rplU, 50S ribosomal protein L21 in Aggregatibacter aphrophilus [A0A0K1N516]

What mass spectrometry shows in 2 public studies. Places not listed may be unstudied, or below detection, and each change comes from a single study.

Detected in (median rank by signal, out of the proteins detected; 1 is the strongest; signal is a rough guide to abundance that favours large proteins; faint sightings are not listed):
  cultured cells; #190 of 1600 (1 study)

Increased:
  HK83 Δhcp vs wild-type HK83, both with A. actinomycetemcomitans JP2 — immortalized human gingival keratinocyte HGEK-16 cells — 2.7-fold (n=6)
  HK83 Δtle5 Δglh vs wild-type HK83, both with A. actinomycetemcomitans JP2 — immortalized human gingival keratinocyte HGEK-16 cells — 3.2-fold (n=6)